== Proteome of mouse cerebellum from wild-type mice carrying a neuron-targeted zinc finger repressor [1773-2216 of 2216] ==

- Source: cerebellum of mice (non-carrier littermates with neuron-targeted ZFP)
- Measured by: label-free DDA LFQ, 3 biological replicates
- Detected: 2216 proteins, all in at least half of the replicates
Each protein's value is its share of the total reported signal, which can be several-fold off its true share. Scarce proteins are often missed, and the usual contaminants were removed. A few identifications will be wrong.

1773. Hsdl2; 43 ppm
1774. Osbpl6; 43 ppm
1775. Ntrk2; 43 ppm
1776. Rpn2; 43 ppm
1777. Smc3; 43 ppm
1778. Map2k2; 43 ppm
1779. Plcl1; 43 ppm
1780. Coq7; 42 ppm
1781. Ubqln1; 42 ppm, seen in 2 of 3
1782. Dmtn; 42 ppm
1783. Mccc1; 42 ppm
1784. Exoc3; 42 ppm
1785. Gclm; 42 ppm
1786. Ethe1; 42 ppm
1787. Pak2; 42 ppm
1788. Plaa; 42 ppm
1789. Snrpa1; 42 ppm
1790. Pds5b; 42 ppm, seen in 2 of 3
1791. Osbpl8; 42 ppm
1792. Sugp2; 42 ppm
1793. Ptgr3; 42 ppm
1794. Nomo1; 42 ppm
1795. Dlgap3; 42 ppm
1796. Cnksr2; 42 ppm
1797. Puf60; 42 ppm
1798. Adam11; 42 ppm
1799. Wdr13; 41 ppm
1800. Clip2; 41 ppm, seen in 2 of 3
1801. Rbbp4; 41 ppm, seen in 2 of 3
1802. Psmd7; 41 ppm
1803. Cul2; 41 ppm
1804. Ephb2; 41 ppm
1805. Cfdp1; 41 ppm, seen in 2 of 3
1806. Larp7; 41 ppm
1807. Nadk2; 41 ppm
1808. Sf3a3; 41 ppm
1809. Fam98b; 41 ppm
1810. Phf24; 41 ppm
1811. Crkl; 41 ppm, seen in 2 of 3
1812. Pitpnc1; 41 ppm
1813. Dctn4; 41 ppm
1814. Emd; 40 ppm
1815. Slc25a46; 40 ppm
1816. Tsg101; 40 ppm
1817. Hexb; 40 ppm
1818. Fen1; 40 ppm
1819. Nampt; 40 ppm, seen in 2 of 3
1820. Msra; 40 ppm
1821. Prmt5; 40 ppm
1822. Hmgcl; 40 ppm, seen in 2 of 3
1823. Rab11fip5; 40 ppm, seen in 2 of 3
1824. Eif3j1/Eif3j2; 40 ppm
1825. Faf2; 40 ppm
1826. Denr; 40 ppm, seen in 2 of 3
1827. Scai; 40 ppm
1828. Ago2; 40 ppm
1829. Lars1; 39 ppm
1830. Igsf21; 39 ppm
1831. Ddx19a; 39 ppm
1832. Grm2; 39 ppm
1833. Tsnax; 39 ppm
1834. Tsfm; 39 ppm
1835. Rab31; 39 ppm
1836. Sh3glb1; 39 ppm
1837. Tns3; 39 ppm, seen in 2 of 3
1838. Ruvbl2; 39 ppm, seen in 2 of 3
1839. Stam; 39 ppm
1840. Rab12; 39 ppm, seen in 2 of 3
1841. Rcc2; 39 ppm
1842. Mta2; 39 ppm
1843. Fam131b; 39 ppm, seen in 2 of 3
1844. FAM120A; 39 ppm
1845. Exoc8; 39 ppm
1846. Wdr48; 38 ppm
1847. Prkca; 38 ppm
1848. Abhd6; 38 ppm, seen in 2 of 3
1849. Stk24; 38 ppm
1850. Fgf12/Fgf14; 38 ppm, seen in 2 of 3
1851. Srm; 38 ppm
1852. Iqsec2; 38 ppm
1853. Map1s; 38 ppm, seen in 2 of 3
1854. Patj; 38 ppm
1855. Clu; 38 ppm
1856. Cnn3; 38 ppm
1857. Appl2; 38 ppm
1858. Epn2; 38 ppm
1859. Slc20a2; 38 ppm, seen in 2 of 3
1860. Pfdn1; 38 ppm
1861. Psmd8; 38 ppm, seen in 2 of 3
1862. Mink1; 38 ppm
1863. Nudcd3; 38 ppm, seen in 2 of 3
1864. Plxnb1; 37 ppm
1865. Ak2; 37 ppm, seen in 2 of 3
1866. Acan; 37 ppm, seen in 2 of 3
1867. Btf3l4; 37 ppm, seen in 2 of 3
1868. Dusp3; 37 ppm
1869. Actr3b; 37 ppm
1870. Snu13; 37 ppm, seen in 2 of 3
1871. Eci2; 37 ppm, seen in 2 of 3
1872. Grin1; 37 ppm
1873. Snrpc; 36 ppm, seen in 2 of 3
1874. Ppp2r5c; 36 ppm
1875. Pak3; 36 ppm, seen in 2 of 3
1876. Ryr2; 36 ppm, seen in 2 of 3
1877. Nid1; 36 ppm
1878. Vwa8; 36 ppm
1879. Hcn1; 36 ppm, seen in 2 of 3
1880. Sparc; 36 ppm, seen in 2 of 3
1881. Eea1; 36 ppm
1882. Apeh; 36 ppm
1883. Celf2; 36 ppm, seen in 2 of 3
1884. Mark1; 36 ppm, seen in 2 of 3
1885. Mat2b; 36 ppm
1886. Fnbp1; 36 ppm, seen in 2 of 3
1887. Nova1; 36 ppm
1888. Tmem266; 35 ppm
1889. Als2; 35 ppm
1890. Mbnl1; 35 ppm, seen in 2 of 3
1891. Ctnnd1; 35 ppm
1892. Vps28; 35 ppm, seen in 2 of 3
1893. Sart3; 35 ppm
1894. Zc2hc1a; 35 ppm
1895. Mtss1; 35 ppm, seen in 2 of 3
1896. Asah1; 35 ppm
1897. Cirbp; 35 ppm, seen in 2 of 3
1898. Scn9a/Scn4a; 35 ppm
1899. Tcea1; 35 ppm
1900. Abi2; 35 ppm
1901. Chgb; 35 ppm
1902. Rab8a; 35 ppm
1903. Selenbp1/Selenbp2; 35 ppm, seen in 2 of 3
1904. Sh3bgrl; 34 ppm, seen in 2 of 3
1905. Ppm1f; 34 ppm
1906. Ptprd; 34 ppm
1907. Chmp2a; 34 ppm, seen in 2 of 3
1908. Anp32b; 34 ppm, seen in 2 of 3
1909. Nectin1; 34 ppm
1910. Magohb/Magoh; 34 ppm, seen in 2 of 3
1911. Zfp62; 34 ppm, seen in 2 of 3
1912. Emc8; 34 ppm
1913. Mtmr1; 34 ppm, seen in 2 of 3
1914. Arhgap1; 34 ppm, seen in 2 of 3
1915. Camk1d; 34 ppm, seen in 2 of 3
1916. Elmo1; 34 ppm, seen in 2 of 3
1917. Cpt1a; 34 ppm
1918. Ehd4; 33 ppm
1919. Wdr47; 33 ppm
1920. Hspa2; 33 ppm
1921. Sap18; 33 ppm, seen in 2 of 3
1922. Gcdh; 33 ppm
1923. Fam120c; 33 ppm
1924. Tdrkh; 33 ppm
1925. Srp68; 33 ppm, seen in 2 of 3
1926. Twf2; 33 ppm
1927. Ube2k; 33 ppm
1928. Oplah; 33 ppm
1929. Inpp5j; 33 ppm
1930. Cavin1; 33 ppm
1931. Ptgr2; 33 ppm, seen in 2 of 3
1932. Arpin; 33 ppm
1933. Coasy; 32 ppm
1934. Dbt; 32 ppm
1935. Gtpbp1; 32 ppm
1936. Dhrs4; 32 ppm, seen in 2 of 3
1937. Psmb5; 32 ppm, seen in 2 of 3
1938. Bub3; 32 ppm
1939. Mrpl9; 32 ppm
1940. Rap1gap; 32 ppm
1941. Trap1; 32 ppm
1942. Cdc73; 32 ppm, seen in 2 of 3
1943. Gpt; 32 ppm
1944. Cdc42bpb; 32 ppm
1945. Abcf1; 32 ppm
1946. Acyp2; 32 ppm, seen in 2 of 3
1947. Pacsin2; 32 ppm
1948. Smu1; 32 ppm
1949. Crat; 32 ppm, seen in 2 of 3
1950. Sltm; 32 ppm, seen in 2 of 3
1951. Srsf10; 31 ppm, seen in 2 of 3
1952. Acaa1a/Acaa1b; 31 ppm
1953. Scn2b; 31 ppm, seen in 2 of 3
1954. Dmd; 31 ppm
1955. Adprh; 31 ppm
1956. Tamm41; 31 ppm, seen in 2 of 3
1957. Ggps1; 31 ppm, seen in 2 of 3
1958. Cbs; 31 ppm
1959. Gucy1b1; 31 ppm, seen in 2 of 3
1960. Exoc1; 31 ppm, seen in 2 of 3
1961. Rtn4ip1; 31 ppm
1962. Smc1a; 30 ppm
1963. Prkar2b; 30 ppm
1964. Ranbp3; 30 ppm, seen in 2 of 3
1965. Gnpda2; 30 ppm
1966. Ca14; 30 ppm
1967. Psmd9; 30 ppm, seen in 2 of 3
1968. Afdn; 30 ppm, seen in 2 of 3
1969. Pitrm1; 30 ppm, seen in 2 of 3
1970. Slc30a9; 30 ppm
1971. Ppp1r16b; 30 ppm, seen in 2 of 3
1972. Jup; 30 ppm
1973. Zmynd11; 30 ppm, seen in 2 of 3
1974. Gpsm1; 30 ppm
1975. Acss1; 30 ppm
1976. Bpgm; 30 ppm
1977. Stub1; 30 ppm
1978. Uba6; 30 ppm
1979. Sorbs1; 30 ppm
1980. Cul1; 29 ppm
1981. Mtx1; 29 ppm
1982. Tcerg1; 29 ppm
1983. Ptges2; 29 ppm, seen in 2 of 3
1984. Tprg1l; 29 ppm, seen in 2 of 3
1985. Clybl; 29 ppm
1986. Copg1; 29 ppm, seen in 2 of 3
1987. Tiam1; 29 ppm
1988. Ccdc47; 29 ppm
1989. Lgi2; 29 ppm
1990. Gmppb; 29 ppm
1991. Ppp1r21; 29 ppm
1992. Agrn; 28 ppm, seen in 2 of 3
1993. Mical3; 28 ppm
1994. Rsu1; 28 ppm, seen in 2 of 3
1995. Iars1; 28 ppm
1996. Capn1; 28 ppm
1997. Prune1; 28 ppm
1998. Naa15; 28 ppm
1999. Rbmx2; 28 ppm, seen in 2 of 3
2000. Prepl; 28 ppm, seen in 2 of 3
2001. Nucb1; 28 ppm
2002. Exoc7; 28 ppm, seen in 2 of 3
2003. Acin1; 28 ppm, seen in 2 of 3
2004. Dmac2l; 28 ppm, seen in 2 of 3
2005. Gnl2; 28 ppm
2006. Aldh18a1; 27 ppm
2007. Cyth1; 27 ppm, seen in 2 of 3
2008. Prkaa1; 27 ppm
2009. Atg5; 27 ppm, seen in 2 of 3
2010. Trnt1; 27 ppm, seen in 2 of 3
2011. Adprs; 27 ppm, seen in 2 of 3
2012. Ttll12; 27 ppm, seen in 2 of 3
2013. Agap1; 27 ppm
2014. Cars1; 27 ppm, seen in 2 of 3
2015. Supt5h; 27 ppm
2016. Arhgap44; 27 ppm, seen in 2 of 3
2017. Hrg; 27 ppm
2018. Tmx4; 27 ppm
2019. Rps27l; 27 ppm, seen in 2 of 3
2020. Lamb2; 27 ppm
2021. Aip; 27 ppm, seen in 2 of 3
2022. Timm8a1; 27 ppm, seen in 2 of 3
2023. Wipi2; 27 ppm, seen in 2 of 3
2024. Bag6; 27 ppm, seen in 2 of 3
2025. Ncoa5; 26 ppm
2026. Fsd1; 26 ppm
2027. Vps45; 26 ppm
2028. Grm4; 26 ppm, seen in 2 of 3
2029. Ccdc93; 26 ppm
2030. Prkcd; 26 ppm, seen in 2 of 3
2031. Ptpra; 26 ppm, seen in 2 of 3
2032. Ubr4; 26 ppm
2033. Sumo1; 26 ppm, seen in 2 of 3
2034. Rab4a; 26 ppm, seen in 2 of 3
2035. Tagln2; 25 ppm
2036. Dock4; 25 ppm, seen in 2 of 3
2037. Irgq; 25 ppm
2038. Ncs1; 25 ppm, seen in 2 of 3
2039. Ppig; 25 ppm, seen in 2 of 3
2040. Rp2; 25 ppm
2041. Eps15; 25 ppm, seen in 2 of 3
2042. Nfu1; 25 ppm, seen in 2 of 3
2043. Tnpo1; 25 ppm, seen in 2 of 3
2044. Bag5; 25 ppm
2045. Rap1gap2; 25 ppm, seen in 2 of 3
2046. Tcp11l1; 25 ppm
2047. Gcn1; 24 ppm
2048. Wasf3; 24 ppm, seen in 2 of 3
2049. Asns; 24 ppm
2050. Fmr1; 24 ppm
2051. Elmod1; 24 ppm, seen in 2 of 3
2052. Apool; 24 ppm, seen in 2 of 3
2053. Cpne2; 24 ppm, seen in 2 of 3
2054. Stim1; 24 ppm, seen in 2 of 3
2055. Nxf1; 24 ppm
2056. Thumpd1; 24 ppm, seen in 2 of 3
2057. Arfgef2; 24 ppm, seen in 2 of 3
2058. Kyat3; 24 ppm
2059. Psph; 24 ppm, seen in 2 of 3
2060. Scg2; 24 ppm, seen in 2 of 3
2061. Ddx42; 23 ppm, seen in 2 of 3
2062. Slc25a20; 23 ppm, seen in 2 of 3
2063. Timm29; 23 ppm, seen in 2 of 3
2064. Nf1; 23 ppm, seen in 2 of 3
2065. Cisd2; 23 ppm, seen in 2 of 3
2066. Exog; 23 ppm, seen in 2 of 3
2067. Abcd3; 23 ppm, seen in 2 of 3
2068. Dnaja3; 23 ppm, seen in 2 of 3
2069. Ide; 23 ppm, seen in 2 of 3
2070. Nherf2; 23 ppm, seen in 2 of 3
2071. Enah; 23 ppm
2072. Pcif1; 22 ppm, seen in 2 of 3
2073. Snrnp40; 22 ppm, seen in 2 of 3
2074. Manf; 22 ppm, seen in 2 of 3
2075. Taco1; 22 ppm, seen in 2 of 3
2076. Naca; 22 ppm, seen in 2 of 3
2077. Purg; 22 ppm, seen in 2 of 3
2078. L2hgdh; 22 ppm, seen in 2 of 3
2079. Tomm22; 22 ppm, seen in 2 of 3
2080. Hspa1a/Hspa1b; 22 ppm, seen in 2 of 3
2081. Hmgcs1; 22 ppm, seen in 2 of 3
2082. Cops8; 21 ppm, seen in 2 of 3
2083. Tmem35a; 21 ppm, seen in 2 of 3
2084. Ctnna3; 21 ppm, seen in 2 of 3
2085. Lnpk; 21 ppm, seen in 2 of 3
2086. Fdxr; 21 ppm, seen in 2 of 3
2087. Nudt2; 21 ppm, seen in 2 of 3
2088. Cdh13; 21 ppm, seen in 2 of 3
2089. Psme1; 21 ppm, seen in 2 of 3
2090. Plin3; 21 ppm, seen in 2 of 3
2091. Kif3a; 21 ppm, seen in 2 of 3
2092. Cpne6; 21 ppm
2093. Cpsf7; 21 ppm, seen in 2 of 3
2094. Fn3k; 21 ppm, seen in 2 of 3
2095. Rdh14; 21 ppm, seen in 2 of 3
2096. Ptgds; 21 ppm, seen in 2 of 3
2097. Vps26a; 21 ppm, seen in 2 of 3
2098. Mrrf; 21 ppm, seen in 2 of 3
2099. Ap3m1; 20 ppm
2100. Uba5; 20 ppm
2101. Dgke; 20 ppm, seen in 2 of 3
2102. Reps1; 20 ppm, seen in 2 of 3
2103. Xpo7; 20 ppm, seen in 2 of 3
2104. Nedd4l; 20 ppm, seen in 2 of 3
2105. Son; 20 ppm
2106. Cpm; 20 ppm, seen in 2 of 3
2107. Mcam; 19 ppm
2108. Pum1; 19 ppm, seen in 2 of 3
2109. Fto; 19 ppm, seen in 2 of 3
2110. Abhd3; 19 ppm, seen in 2 of 3
2111. Cpne5; 19 ppm, seen in 2 of 3
2112. Arhgef2; 19 ppm
2113. Marchf5; 19 ppm
2114. Gstm7; 19 ppm, seen in 2 of 3
2115. Ctbp2; 19 ppm, seen in 2 of 3
2116. Mrpl28; 19 ppm, seen in 2 of 3
2117. Elp3; 19 ppm, seen in 2 of 3
2118. Phip; 19 ppm, seen in 2 of 3
2119. Impdh2; 19 ppm
2120. Wdr5; 18 ppm, seen in 2 of 3
2121. Cttnbp2; 18 ppm, seen in 2 of 3
2122. Lman2; 18 ppm, seen in 2 of 3
2123. Ddx21; 18 ppm, seen in 2 of 3
2124. Isoc1; 18 ppm, seen in 2 of 3
2125. Vamp3; 18 ppm, seen in 2 of 3
2126. Eif4g3; 18 ppm, seen in 2 of 3
2127. Eif5b; 18 ppm, seen in 2 of 3
2128. Cdkn1b; 18 ppm, seen in 2 of 3
2129. Plxnb2; 18 ppm, seen in 2 of 3
2130. U2surp; 18 ppm, seen in 2 of 3
2131. Syngap1; 18 ppm
2132. Cbr3; 18 ppm, seen in 2 of 3
2133. Ptp4a2; 18 ppm, seen in 2 of 3
2134. Arhgap35; 17 ppm, seen in 2 of 3
2135. Tsr2; 17 ppm, seen in 2 of 3
2136. Pls1; 17 ppm, seen in 2 of 3
2137. Erc2; 17 ppm
2138. Gnai3; 17 ppm, seen in 2 of 3
2139. Thsd7a; 16 ppm, seen in 2 of 3
2140. Sbds; 16 ppm, seen in 2 of 3
2141. Akap10; 16 ppm, seen in 2 of 3
2142. Git2; 16 ppm, seen in 2 of 3
2143. Pde4d; 16 ppm, seen in 2 of 3
2144. Faah; 16 ppm, seen in 2 of 3
2145. Strn; 16 ppm, seen in 2 of 3
2146. Chmp6; 16 ppm, seen in 2 of 3
2147. Q91V76, Ester hydrolase C11orf54 homolog; 16 ppm
2148. Gak; 16 ppm, seen in 2 of 3
2149. Spart; 15 ppm, seen in 2 of 3
2150. Prpf38b; 15 ppm, seen in 2 of 3
2151. Znf668; 15 ppm, seen in 2 of 3
2152. Coq8a; 15 ppm, seen in 2 of 3
2153. Ptbp1; 15 ppm, seen in 2 of 3
2154. Phkb; 15 ppm, seen in 2 of 3
2155. Scfd1; 15 ppm
2156. Elmo2; 15 ppm, seen in 2 of 3
2157. Camk1; 15 ppm, seen in 2 of 3
2158. Zyx; 15 ppm, seen in 2 of 3
2159. Plcxd3; 15 ppm, seen in 2 of 3
2160. Nqo1; 14 ppm, seen in 2 of 3
2161. Ccdc177; 14 ppm, seen in 2 of 3
2162. Ndufaf4; 14 ppm, seen in 2 of 3
2163. Prpf40a; 14 ppm, seen in 2 of 3
2164. Carm1; 14 ppm
2165. Htatsf1; 14 ppm, seen in 2 of 3
2166. Ssrp1; 14 ppm, seen in 2 of 3
2167. Ranbp2; 14 ppm, seen in 2 of 3
2168. Wnk2; 14 ppm, seen in 2 of 3
2169. Plppr4; 14 ppm
2170. Tinagl1; 14 ppm, seen in 2 of 3
2171. Coq3; 14 ppm, seen in 2 of 3
2172. Tcf25; 14 ppm, seen in 2 of 3
2173. Nrdc; 13 ppm, seen in 2 of 3
2174. Slc4a1; 13 ppm, seen in 2 of 3
2175. Tbc1d24; 13 ppm, seen in 2 of 3
2176. Iscu; 13 ppm, seen in 2 of 3
2177. Terf2; 13 ppm, seen in 2 of 3
2178. Nck1; 13 ppm, seen in 2 of 3
2179. Snx4; 13 ppm, seen in 2 of 3
2180. Fyttd1; 13 ppm, seen in 2 of 3
2181. Cdc42ep1; 13 ppm, seen in 2 of 3
2182. Cpne3; 13 ppm, seen in 2 of 3
2183. Mta1; 12 ppm, seen in 2 of 3
2184. Xrn2; 12 ppm, seen in 2 of 3
2185. Dkc1; 12 ppm, seen in 2 of 3
2186. Nup93; 12 ppm, seen in 2 of 3
2187. Lsm4; 12 ppm, seen in 2 of 3
2188. Kng1; 12 ppm, seen in 2 of 3
2189. Tesc; 12 ppm, seen in 2 of 3
2190. Adarb1; 12 ppm, seen in 2 of 3
2191. Pgs1; 12 ppm, seen in 2 of 3
2192. Lpcat4; 11 ppm, seen in 2 of 3
2193. Pithd1; 11 ppm, seen in 2 of 3
2194. Pacs2; 11 ppm, seen in 2 of 3
2195. Usp10; 11 ppm, seen in 2 of 3
2196. Lgi4; 11 ppm, seen in 2 of 3
2197. Scyl1; 11 ppm, seen in 2 of 3
2198. Rnf14; 11 ppm, seen in 2 of 3
2199. Arfgef3; 10 ppm, seen in 2 of 3
2200. Kyat1; 9.9 ppm, seen in 2 of 3
2201. Prkra; 9.8 ppm, seen in 2 of 3
2202. Mob1a/Mob1b; 9.8 ppm, seen in 2 of 3
2203. Thyn1; 9.6 ppm, seen in 2 of 3
2204. Adgrl1; 9.5 ppm, seen in 2 of 3
2205. Pten; 9.5 ppm, seen in 2 of 3
2206. Rab23; 8.7 ppm, seen in 2 of 3
2207. Thnsl1; 8.5 ppm, seen in 2 of 3
2208. Crym; 8.3 ppm, seen in 2 of 3
2209. Pde1b; 8.1 ppm, seen in 2 of 3
2210. Itfg1; 7.8 ppm, seen in 2 of 3
2211. C2cd2l; 7.7 ppm, seen in 2 of 3
2212. Golph3; 7.3 ppm, seen in 2 of 3
2213. Rras2; 6.8 ppm, seen in 2 of 3
2214. Flad1; 5.1 ppm, seen in 2 of 3
2215. Gaa; 5 ppm, seen in 2 of 3
2216. Stx16; 4.6 ppm, seen in 2 of 3